Caenorhabditis elegans dhs-13 – DeHydrogenases, Short chain

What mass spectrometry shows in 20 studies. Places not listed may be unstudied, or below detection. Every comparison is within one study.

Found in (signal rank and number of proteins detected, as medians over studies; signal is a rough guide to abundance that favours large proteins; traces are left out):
• whole animal [#1200 of 5000 (3 studies, 840 to 1200)]
• whole body [#1300 of 5100 (5 studies, 1100 to 1500)]
• young adult [#1300 of 5200 (2 studies, 840 to 1800)]
• whole organism [#1400 of 4100 (6 studies, 1100 to 1800)]
• larva [#1300 of 3300 (1 study)]
• dauer larva [#1400 of 3100 (1 study)]
• gonad [#1500 of 2500 (1 study)]

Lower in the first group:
• insoluble protein aggregates from Caenorhabditis elegans | day 6 vs day 0, wild type | 2-fold (n=3)
• whole adult C. elegans worms | day 5 vs day 1 of adulthood, wild type | 3.4-fold (n=4)
• whole adult C. elegans worms | day 15 vs day 1 of adulthood, wild type | 2.2-fold (n=4)

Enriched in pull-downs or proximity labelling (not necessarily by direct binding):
• TurboID proximity-labelling pull-downs from adult Caenorhabditis elegans | TurboID::PRG-1 pull-down vs TurboID::PIE-1 3'UTR control | 2.3-fold (n=3)

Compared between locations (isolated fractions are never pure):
• Caenorhabditis elegans | gonad vs intestine | 4.5-fold higher (n=3)